== Escherichia coli tmk – Thymidylate kinase ==

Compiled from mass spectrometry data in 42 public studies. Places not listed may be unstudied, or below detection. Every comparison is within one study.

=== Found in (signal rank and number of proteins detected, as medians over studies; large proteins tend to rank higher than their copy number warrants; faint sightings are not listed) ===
* cultured cells (Escherichia coli with Escherichia phage hildybeyeler) [rank 360 of 2400 (1 study)]
* cultured cells (Escherichia coli with Escherichia virus T7) [rank 680 of 2700 (1 study)]
* cultured cells [rank 930 of 2000 (35 studies, middle half 830 to 1200)]
* cultured cells (Escherichia coli with Piromyces finnis) [rank 1000 of 1600 (1 study)]
* biofilm [rank 1400 of 2400 (1 study)]
* biofilm (Proteus mirabilis with Escherichia coli) [rank 2800 of 5300 (1 study)]
* biofilm (Proteus mirabilis with Escherichia coli with Enterococcus faecalis) [rank 3000 of 5700 (1 study)]

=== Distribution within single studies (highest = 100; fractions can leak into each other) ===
* fractions of cultured cells: membrane vesicles, gradient fraction 8 100, membrane vesicles 94, membrane vesicles, gradient fraction 7 78, membrane vesicles, gradient fraction 11 74, down to membrane vesicles, gradient fraction 3 37

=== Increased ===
* hfq deletion vs wild type — Escherichia coli K-12 MG1655 cells grown in Gutnick minimal medium and nitrogen-starved for 24 h — 1.4x (n=3)
* nitroxoline-resistant mutant M10 vs wild type — Escherichia coli ATCC 25922 grown to early stationary phase in Mueller-Hinton broth — 1.8x (n=4)

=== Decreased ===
* sdsR deletion vs wild type — Escherichia coli K-12 MG1655 cells grown in Gutnick minimal medium and nitrogen-starved for 24 h — 1.3x (n=3)